Proximity partners of kinase-dead RAF1 K375M-TurboID versus GFP-TurboID in amino-acid-starved human cells

Kinase-inactive RAF1 (K375M, lacking the catalytic lysine) fused to the promiscuous biotin ligase TurboID was induced with doxycycline in human cultured cells. The cells were deprived of amino acids for 30 minutes before a biotin pulse, and labelled proteins were captured on streptavidin and compared with a GFP-TurboID control.

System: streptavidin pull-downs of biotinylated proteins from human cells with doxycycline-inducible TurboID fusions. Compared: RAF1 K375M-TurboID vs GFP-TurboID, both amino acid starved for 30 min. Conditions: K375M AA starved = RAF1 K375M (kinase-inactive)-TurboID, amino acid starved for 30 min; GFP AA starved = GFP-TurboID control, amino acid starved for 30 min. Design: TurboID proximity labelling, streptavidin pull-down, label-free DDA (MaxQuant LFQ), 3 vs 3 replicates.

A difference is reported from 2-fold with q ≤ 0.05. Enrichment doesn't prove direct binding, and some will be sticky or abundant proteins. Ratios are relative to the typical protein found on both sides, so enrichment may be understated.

Of 2477 proteins compared, 77 were enriched.

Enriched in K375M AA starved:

| gene name | fold | replicates agreeing |
| --- | --- | --- |
| AIP | 40-fold | 3/3 |
| CDC37 | 25-fold | 3/3 |
| TTC4 | 17-fold | 3/3 |
| RAF1 | 16-fold | 3/3 |
| FKBP4 | 10-fold | 3/3 |
| RPAP3 | 10-fold | 3/3 |
| URI1 | 9.2-fold | 3/3 |
| TTC1 | 9.1-fold | 3/3 |
| PIH1D1 | 8.5-fold | 3/3 |
| PPID | 8.4-fold | 3/3 |
| SUGT1 | 7.9-fold | 3/3 |
| ASDURF | 6.7-fold | 3/3 |
| DNAAF10 | 6.7-fold | 3/3 |
| NUDC | 6.5-fold | 3/3 |
| USP11 | 5.8-fold | 3/3 |
| MRPS35 | 5.3-fold | 3/3 |
| PTGES3 | 5.1-fold | 3/3 |
| MRPS26 | 5.1-fold | 3/3 |
| PTCD3 | 5.1-fold | 3/3 |
| CACYBP | 4.8-fold | 3/3 |
| MRPS28 | 4.6-fold | 3/3 |
| MRPS25 | 4.5-fold | 3/3 |
| TTC12 | 4.3-fold | 3/3 |
| MRPS10 | 4.3-fold | 3/3 |
| BAG2 | 4.2-fold | 3/3 |
| GLMN | 4-fold | 3/3 |
| STUB1 | 4-fold | 3/3 |
| PFDN6 | 3.8-fold | 3/3 |
| HSP90AA1 | 3.7-fold | 3/3 |
| STIP1 | 3.6-fold | 3/3 |
| MRPS23 | 3.6-fold | 3/3 |
| MRPS31 | 3.6-fold | 3/3 |
| PIK3R2 | 3.6-fold | 3/3 |
| MRPS18B | 3.4-fold | 3/3 |
| MRPS34 | 3.2-fold | 3/3 |
| IRS4 | 3.1-fold | 3/3 |
| FTSJ1 | 3.1-fold | 3/3 |
| NUDCD2 | 3-fold | 3/3 |
| PIK3R3 | 3-fold | 3/3 |
| PIK3R1 | 3-fold | 3/3 |
| MRPS6 | 3-fold | 3/3 |
| UNC45A | 3-fold | 3/3 |
| NISCH | 2.9-fold | 3/3 |
| MRPS22 | 2.9-fold | 3/3 |
| UBA6 | 2.9-fold | 3/3 |
| ST13/ST13P4/ST13P5 | 2.8-fold | 3/3 |
| MRPS27 | 2.8-fold | 3/3 |
| DENND4C | 2.7-fold | 3/3 |
| PFAS | 2.7-fold | 3/3 |
| WDR6 | 2.6-fold | 3/3 |
| RUVBL2 | 2.6-fold | 3/3 |
| MRPS7 | 2.6-fold | 3/3 |
| PFDN2 | 2.6-fold | 3/3 |
| DNAJA2 | 2.6-fold | 3/3 |
| SNX5 | 2.5-fold | 3/3 |
| DAP3 | 2.5-fold | 3/3 |
| POLR3A | 2.5-fold | 3/3 |
| STAT2 | 2.4-fold | 3/3 |
| MRPS9 | 2.4-fold | 3/3 |
| HSP90AB1 | 2.4-fold | 3/3 |
| POLR2B | 2.4-fold | 3/3 |
| RADX | 2.4-fold | 3/3 |
| DNAJA1 | 2.3-fold | 3/3 |
| KIF20B | 2.3-fold | 3/3 |
| MRPS5 | 2.3-fold | 3/3 |
| POLR2E | 2.3-fold | 3/3 |
| CDC37L1 | 2.3-fold | 3/3 |
| POLR3B | 2.3-fold | 3/3 |
| MRPS17 | 2.2-fold | 3/3 |
| CHORDC1 | 2.2-fold | 3/3 |
| BBS7 | 2.2-fold | 3/3 |
| HSPE1 | 2.2-fold | 3/3 |
| PIK3C2A | 2.1-fold | 3/3 |
| MTR | 2.1-fold | 3/3 |
| MAVS | 2.1-fold | 3/3 |
| RUVBL1 | 2-fold | 3/3 |
| YWHAG | 2-fold | 3/3 |

The list is led by the HSP90 client-loading machinery (AIP 40x, CDC37 24.6x, TTC4, FKBP4, PTGES3, HSP90-alpha) and by the quality-control factors CHIP (STUB1) and BAG2. Components of the R2TP/prefoldin-like complex (RPAP3, URI1, PIH1D1, PFDN6) are also strongly enriched.